**CHLRE_09g400627v5 – Coenzyme Q-binding protein COQ10 START domain-containing protein, Chlamydomonas reinhardtii**

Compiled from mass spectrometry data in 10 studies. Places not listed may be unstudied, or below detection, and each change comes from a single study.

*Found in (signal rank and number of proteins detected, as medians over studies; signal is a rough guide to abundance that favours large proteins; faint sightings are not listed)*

- cultured cells — #1600 of 3400 (9 studies, middle half 1300 to 1600)

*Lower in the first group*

- Chlamydomonas reinhardtii cells grown photoautotrophically in TP medium (strains CC-124, CC-125 and CC-4375 IFT46::YFP); high light for 24 h vs normal light: 3.8x (n=12)
- Chlamydomonas reinhardtii CC-4349 cells grown photoautotrophically; very low CO2 (24 h) vs high CO2, in wild type: 1.6x (n=6)

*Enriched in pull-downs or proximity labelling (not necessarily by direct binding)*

- anti-HA pull-downs of plastid ribosomes (uL5c-HA) from Chlamydomonas reinhardtii CC-1690 cells vs anti-HA pull-downs from Chlamydomonas reinhardtii CC-1690 cells without HA-tagged protein; uL5c-HA pull-down vs untagged control, both after 180 min at 40 °C: quantified only in L5-HA 180 min heat (n=3)